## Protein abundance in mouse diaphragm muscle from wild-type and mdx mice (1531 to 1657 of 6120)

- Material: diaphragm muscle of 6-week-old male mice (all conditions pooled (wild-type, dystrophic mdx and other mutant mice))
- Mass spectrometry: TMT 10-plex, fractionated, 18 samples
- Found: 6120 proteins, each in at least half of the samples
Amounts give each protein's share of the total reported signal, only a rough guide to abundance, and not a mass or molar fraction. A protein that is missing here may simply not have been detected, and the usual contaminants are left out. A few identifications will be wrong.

{"Rank": 1531, "Gene": "Eml2", "Protein": "Echinoderm microtubule-associated protein-like 2", "Share (ppm)": 130}
{"Rank": 1532, "Gene": "Vcan", "Protein": "Versican core protein", "Share (ppm)": 130}
{"Rank": 1533, "Gene": "H2az2/H2az1", "Protein": "Histone H2A.V", "Share (ppm)": 130}
{"Rank": 1534, "Gene": "Ap1g1", "Protein": "AP-1 complex subunit gamma-1", "Share (ppm)": 130}
{"Rank": 1535, "Gene": "Spryd4", "Protein": "SPRY domain-containing protein 4", "Share (ppm)": 120}
{"Rank": 1536, "Gene": "Ppp6r3", "Protein": "Serine/threonine-protein phosphatase 6 regulatory subunit 3", "Share (ppm)": 120}
{"Rank": 1537, "Gene": "Prkag1", "Protein": "5'-AMP-activated protein kinase subunit gamma-1", "Share (ppm)": 120}
{"Rank": 1538, "Gene": "Tceal5/Tceal3", "Protein": "Transcription elongation factor A protein-like 5", "Share (ppm)": 120}
{"Rank": 1539, "Gene": "Ddx46", "Protein": "Probable ATP-dependent RNA helicase DDX46", "Share (ppm)": 120}
{"Rank": 1540, "Gene": "Puf60", "Protein": "Poly(U)-binding-splicing factor PUF60", "Share (ppm)": 120}
{"Rank": 1541, "Gene": "Nup155", "Protein": "Nuclear pore complex protein Nup155", "Share (ppm)": 120}
{"Rank": 1542, "Gene": "Impa1", "Protein": "Inositol monophosphatase 1", "Share (ppm)": 120}
{"Rank": 1543, "Gene": "C8b", "Protein": "Complement component C8 beta chain", "Share (ppm)": 120}
{"Rank": 1544, "Gene": "Cbx5", "Protein": "Chromobox protein homolog 5", "Share (ppm)": 120}
{"Rank": 1545, "Gene": "Sh3gl1", "Protein": "Endophilin-A2", "Share (ppm)": 120}
{"Rank": 1546, "Gene": "Ap3d1", "Protein": "AP-3 complex subunit delta-1", "Share (ppm)": 120}
{"Rank": 1547, "Gene": "Myo1d", "Protein": "Unconventional myosin-Id", "Share (ppm)": 120}
{"Rank": 1548, "Gene": "Prpf19", "Protein": "Pre-mRNA-processing factor 19", "Share (ppm)": 120}
{"Rank": 1549, "Gene": "Ctnnb1", "Protein": "Catenin beta-1", "Share (ppm)": 120}
{"Rank": 1550, "Gene": "Atrx", "Protein": "Transcriptional regulator ATRX", "Share (ppm)": 120}
{"Rank": 1551, "Gene": "Rpl31", "Protein": "Large ribosomal subunit protein eL31", "Share (ppm)": 120}
{"Rank": 1552, "Gene": "Serpinf2", "Protein": "Alpha-2-antiplasmin", "Share (ppm)": 120}
{"Rank": 1553, "Gene": "Ighm", "Protein": "Immunoglobulin heavy constant mu", "Share (ppm)": 120}
{"Rank": 1554, "Gene": "Mpst", "Protein": "3-mercaptopyruvate sulfurtransferase", "Share (ppm)": 120}
{"Rank": 1555, "Gene": "Rock1", "Protein": "Rho-associated protein kinase 1", "Share (ppm)": 120}
{"Rank": 1556, "Gene": "Shank3", "Protein": "SH3 and multiple ankyrin repeat domains protein 3", "Share (ppm)": 120}
{"Rank": 1557, "Gene": "Ufl1", "Protein": "E3 UFM1-protein ligase 1", "Share (ppm)": 120}
{"Rank": 1558, "Gene": "Fmo1", "Protein": "Flavin-containing monooxygenase 1", "Share (ppm)": 120}
{"Rank": 1559, "Gene": "Ccar2", "Protein": "Cell cycle and apoptosis regulator protein 2", "Share (ppm)": 120}
{"Rank": 1560, "Gene": "Itgav", "Protein": "Integrin alpha-V", "Share (ppm)": 120}
{"Rank": 1561, "Gene": "Sart3", "Protein": "Spliceosome associated factor 3, U4/U6 recycling protein", "Share (ppm)": 120}
{"Rank": 1562, "Gene": "Tnpo1", "Protein": "Transportin-1", "Share (ppm)": 120}
{"Rank": 1563, "Gene": "Pcyox1", "Protein": "Prenylcysteine oxidase 1", "Share (ppm)": 120}
{"Rank": 1564, "Gene": "Actr1a", "Protein": "Alpha-centractin", "Share (ppm)": 120}
{"Rank": 1565, "Gene": "Bzw1", "Protein": "eIF5-mimic protein 2", "Share (ppm)": 120}
{"Rank": 1566, "Gene": "Scfd1", "Protein": "Sec1 family domain-containing protein 1", "Share (ppm)": 120}
{"Rank": 1567, "Gene": "Tubb6", "Protein": "Tubulin beta-6 chain", "Share (ppm)": 120}
{"Rank": 1568, "Gene": "Ndufb6", "Protein": "NADH dehydrogenase [ubiquinone] 1 beta subcomplex subunit 6", "Share (ppm)": 120}
{"Rank": 1569, "Gene": "Mprip", "Protein": "Myosin phosphatase Rho-interacting protein", "Share (ppm)": 120}
{"Rank": 1570, "Gene": "Uba6", "Protein": "Ubiquitin-like modifier-activating enzyme 6", "Share (ppm)": 120}
{"Rank": 1571, "Gene": "Rab8a", "Protein": "Ras-related protein Rab-8A", "Share (ppm)": 120}
{"Rank": 1572, "Gene": "Pak2", "Protein": "Serine/threonine-protein kinase PAK 2", "Share (ppm)": 120}
{"Rank": 1573, "Gene": "Aamdc", "Protein": "Mth938 domain-containing protein", "Share (ppm)": 120}
{"Rank": 1574, "Gene": "Hnrnpa0", "Protein": "Heterogeneous nuclear ribonucleoprotein A0", "Share (ppm)": 120}
{"Rank": 1575, "Gene": "Atp5mg", "Protein": "ATP synthase F(0) complex subunit g, mitochondrial", "Share (ppm)": 120}
{"Rank": 1576, "Gene": "Fkbp5", "Protein": "Peptidyl-prolyl cis-trans isomerase FKBP5", "Share (ppm)": 120}
{"Rank": 1577, "Gene": "Bag5", "Protein": "BAG family molecular chaperone regulator 5", "Share (ppm)": 120}
{"Rank": 1578, "Gene": "Apob", "Protein": "Apolipoprotein B-100", "Share (ppm)": 120}
{"Rank": 1579, "Gene": "Denr", "Protein": "Density-regulated protein", "Share (ppm)": 120}
{"Rank": 1580, "Gene": "Tcof1", "Protein": "Treacle protein", "Share (ppm)": 120}
{"Rank": 1581, "Gene": "Arpc4", "Protein": "Actin-related protein 2/3 complex subunit 4", "Share (ppm)": 120}
{"Rank": 1582, "Gene": "Cops6", "Protein": "COP9 signalosome complex subunit 6", "Share (ppm)": 120}
{"Rank": 1583, "Gene": "Scn4a", "Protein": "Sodium channel protein type 4 subunit alpha", "Share (ppm)": 120}
{"Rank": 1584, "Gene": "Itsn1", "Protein": "Intersectin-1", "Share (ppm)": 120}
{"Rank": 1585, "Gene": "Rras2", "Protein": "Ras-related protein R-Ras2", "Share (ppm)": 120}
{"Rank": 1586, "Gene": "Srp54", "Protein": "Signal recognition particle subunit SRP54", "Share (ppm)": 120}
{"Rank": 1587, "Gene": "Bicd2", "Protein": "Protein bicaudal D homolog 2", "Share (ppm)": 120}
{"Rank": 1588, "Gene": "Picalm", "Protein": "Phosphatidylinositol-binding clathrin assembly protein", "Share (ppm)": 120}
{"Rank": 1589, "Gene": "Ttc38", "Protein": "Tetratricopeptide repeat protein 38", "Share (ppm)": 120}
{"Rank": 1590, "Gene": "Map3k20", "Protein": "Mitogen-activated protein kinase kinase kinase 20", "Share (ppm)": 120}
{"Rank": 1591, "Gene": "Pfkl", "Protein": "ATP-dependent 6-phosphofructokinase, liver type", "Share (ppm)": 120}
{"Rank": 1592, "Gene": "Clta", "Protein": "Clathrin light chain A", "Share (ppm)": 120}
{"Rank": 1593, "Gene": "Phgdh", "Protein": "D-3-phosphoglycerate dehydrogenase", "Share (ppm)": 120}
{"Rank": 1594, "Gene": "Metap2", "Protein": "Methionine aminopeptidase 2", "Share (ppm)": 120}
{"Rank": 1595, "Gene": "Hspb2", "Protein": "Heat shock protein beta-2", "Share (ppm)": 120}
{"Rank": 1596, "Gene": "Acy1", "Protein": "Aminoacylase-1", "Share (ppm)": 120}
{"Rank": 1597, "Gene": "Gss", "Protein": "Glutathione synthetase", "Share (ppm)": 120}
{"Rank": 1598, "Gene": "Map2k4", "Protein": "Dual specificity mitogen-activated protein kinase kinase 4", "Share (ppm)": 120}
{"Rank": 1599, "Gene": "Hbs1l", "Protein": "HBS1-like protein", "Share (ppm)": 120}
{"Rank": 1600, "Gene": "Aldh7a1", "Protein": "Alpha-aminoadipic semialdehyde dehydrogenase", "Share (ppm)": 120}
{"Rank": 1601, "Gene": "Supt5h", "Protein": "Transcription elongation factor SPT5", "Share (ppm)": 120}
{"Rank": 1602, "Gene": "Pygl", "Protein": "Glycogen phosphorylase, liver form", "Share (ppm)": 120}
{"Rank": 1603, "Gene": "Clasp2", "Protein": "CLIP-associating protein 2", "Share (ppm)": 120}
{"Rank": 1604, "Gene": "Kgd4", "Protein": "Alpha-ketoglutarate dehydrogenase component 4", "Share (ppm)": 120}
{"Rank": 1605, "Gene": "Lars2", "Protein": "Probable leucine--tRNA ligase, mitochondrial", "Share (ppm)": 120}
{"Rank": 1606, "Gene": "Ranbp1", "Protein": "Ran-specific GTPase-activating protein", "Share (ppm)": 120}
{"Rank": 1607, "Gene": "Supv3l1", "Protein": "ATP-dependent RNA helicase SUPV3L1, mitochondrial", "Share (ppm)": 120}
{"Rank": 1608, "Gene": "Pitpnb", "Protein": "Phosphatidylinositol transfer protein beta isoform", "Share (ppm)": 120}
{"Rank": 1609, "Gene": "Exoc7", "Protein": "Exocyst complex component 7", "Share (ppm)": 120}
{"Rank": 1610, "Gene": "Atp2b4", "Protein": "Plasma membrane calcium-transporting ATPase 4", "Share (ppm)": 120}
{"Rank": 1611, "Gene": "Vps36", "Protein": "Vacuolar protein-sorting-associated protein 36", "Share (ppm)": 120}
{"Rank": 1612, "Gene": "Sgcd", "Protein": "Delta-sarcoglycan", "Share (ppm)": 120}
{"Rank": 1613, "Gene": "Eif2a", "Protein": "Eukaryotic translation initiation factor 2A", "Share (ppm)": 120}
{"Rank": 1614, "Gene": "Mrpl47", "Protein": "Large ribosomal subunit protein uL29m", "Share (ppm)": 120}
{"Rank": 1615, "Gene": "Ikbip", "Protein": "Inhibitor of nuclear factor kappa-B kinase-interacting protein", "Share (ppm)": 120}
{"Rank": 1616, "Gene": "Niban2", "Protein": "Protein Niban 2", "Share (ppm)": 120}
{"Rank": 1617, "Gene": "Mrrf", "Protein": "Ribosome-recycling factor, mitochondrial", "Share (ppm)": 120}
{"Rank": 1618, "Gene": "Pdk4", "Protein": "[Pyruvate dehydrogenase (acetyl-transferring)] kinase isozyme 4, mitochondrial", "Share (ppm)": 120}
{"Rank": 1619, "Gene": "Ftl1", "Protein": "Ferritin light chain 1", "Share (ppm)": 120}
{"Rank": 1620, "Gene": "Add3", "Protein": "Gamma-adducin", "Share (ppm)": 120}
{"Rank": 1621, "Gene": "Pcyt2", "Protein": "Ethanolamine-phosphate cytidylyltransferase", "Share (ppm)": 120}
{"Rank": 1622, "Gene": "Mrps26", "Protein": "Small ribosomal subunit protein mS26", "Share (ppm)": 120}
{"Rank": 1623, "Gene": "Timm50", "Protein": "Mitochondrial import inner membrane translocase subunit TIM50", "Share (ppm)": 120}
{"Rank": 1624, "Gene": "Tmed9", "Protein": "Transmembrane emp24 domain-containing protein 9", "Share (ppm)": 120}
{"Rank": 1625, "Gene": "Plcd1", "Protein": "1-phosphatidylinositol 4,5-bisphosphate phosphodiesterase delta-1", "Share (ppm)": 120}
{"Rank": 1626, "Gene": "Pdk1", "Protein": "[Pyruvate dehydrogenase (acetyl-transferring)] kinase isozyme 1, mitochondrial", "Share (ppm)": 120}
{"Rank": 1627, "Gene": "Tmsb4x", "Protein": "Thymosin beta-4", "Share (ppm)": 120}
{"Rank": 1628, "Gene": "Tmem65", "Protein": "Transmembrane protein 65", "Share (ppm)": 120}
{"Rank": 1629, "Gene": "Rangap1", "Protein": "Ran GTPase-activating protein 1", "Share (ppm)": 120}
{"Rank": 1630, "Gene": "Gnas", "Protein": "Guanine nucleotide-binding protein G(s) subunit alpha isoforms short", "Share (ppm)": 120}
{"Rank": 1631, "Gene": "Abcc9", "Protein": "ATP-binding cassette sub-family C member 9", "Share (ppm)": 120}
{"Rank": 1632, "Gene": "Klc2", "Protein": "Kinesin light chain 2", "Share (ppm)": 120}
{"Rank": 1633, "Gene": "Dhx29", "Protein": "ATP-dependent RNA helicase DHX29", "Share (ppm)": 120}
{"Rank": 1634, "Gene": "Gcdh", "Protein": "Glutaryl-CoA dehydrogenase, mitochondrial", "Share (ppm)": 120}
{"Rank": 1635, "Gene": "Sgpl1", "Protein": "Sphingosine-1-phosphate lyase 1", "Share (ppm)": 120}
{"Rank": 1636, "Gene": "Iscu", "Protein": "Iron-sulfur cluster assembly enzyme ISCU", "Share (ppm)": 120}
{"Rank": 1637, "Gene": "Palm", "Protein": "Paralemmin-1", "Share (ppm)": 120}
{"Rank": 1638, "Gene": "Tefm", "Protein": "Transcription elongation factor, mitochondrial", "Share (ppm)": 120}
{"Rank": 1639, "Gene": "Fbln1", "Protein": "Fibulin-1", "Share (ppm)": 120}
{"Rank": 1640, "Gene": "Dpp4", "Protein": "Dipeptidyl peptidase 4", "Share (ppm)": 120}
{"Rank": 1641, "Gene": "Rtn4ip1", "Protein": "NAD(P)H oxidoreductase RTN4IP1, mitochondrial", "Share (ppm)": 120}
{"Rank": 1642, "Gene": "Gpc1", "Protein": "Glypican-1", "Share (ppm)": 120}
{"Rank": 1643, "Gene": "Eif2b2", "Protein": "Translation initiation factor eIF2B subunit beta", "Share (ppm)": 120}
{"Rank": 1644, "Gene": "Mapre2", "Protein": "Microtubule-associated protein RP/EB family member 2", "Share (ppm)": 120}
{"Rank": 1645, "Gene": "Snta1", "Protein": "Alpha-1-syntrophin", "Share (ppm)": 120}
{"Rank": 1646, "Gene": "Rab3a", "Protein": "Ras-related protein Rab-3A", "Share (ppm)": 110}
{"Rank": 1647, "Gene": "Dhdh", "Protein": "Trans-1,2-dihydrobenzene-1,2-diol dehydrogenase", "Share (ppm)": 110}
{"Rank": 1648, "Gene": "Pecam1", "Protein": "Platelet endothelial cell adhesion molecule", "Share (ppm)": 110}
{"Rank": 1649, "Gene": "Lypla2", "Protein": "Acyl-protein thioesterase 2", "Share (ppm)": 110}
{"Rank": 1650, "Gene": "Gk", "Protein": "Glycerol kinase", "Share (ppm)": 110}
{"Rank": 1651, "Gene": "Tbca", "Protein": "Tubulin-specific chaperone A", "Share (ppm)": 110}
{"Rank": 1652, "Gene": "Arl6ip5", "Protein": "PRA1 family protein 3", "Share (ppm)": 110}
{"Rank": 1653, "Gene": "Uchl1", "Protein": "Ubiquitin carboxyl-terminal hydrolase isozyme L1", "Share (ppm)": 110}
{"Rank": 1654, "Gene": "L2hgdh", "Protein": "L-2-hydroxyglutarate dehydrogenase, mitochondrial", "Share (ppm)": 110}
{"Rank": 1655, "Gene": "Creld1", "Protein": "Protein disulfide isomerase Creld1", "Share (ppm)": 110}
{"Rank": 1656, "Gene": "Apip", "Protein": "Methylthioribulose-1-phosphate dehydratase", "Share (ppm)": 110}
{"Rank": 1657, "Gene": "Stk38", "Protein": "Serine/threonine-protein kinase 38", "Share (ppm)": 110}